== Equus caballus Histone H2B (H2BC21) ==

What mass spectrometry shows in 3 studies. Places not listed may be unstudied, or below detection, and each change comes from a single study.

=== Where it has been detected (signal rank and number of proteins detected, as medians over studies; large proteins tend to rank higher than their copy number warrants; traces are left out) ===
articular cartilage  rank 15 of 3000 (1 study)
superficial digital flexor tendon  rank 22 of 4600 (1 study)
common digital extensor tendon  rank 33 of 3800 (1 study)
deep digital flexor tendon  rank 44 of 3900 (1 study)
myofibroblasts  rank 110 of 3200 (1 study)

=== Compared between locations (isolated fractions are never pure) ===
Equus caballus; superficial digital flexor tendon vs common digital extensor tendon: 2.1× higher (n=19)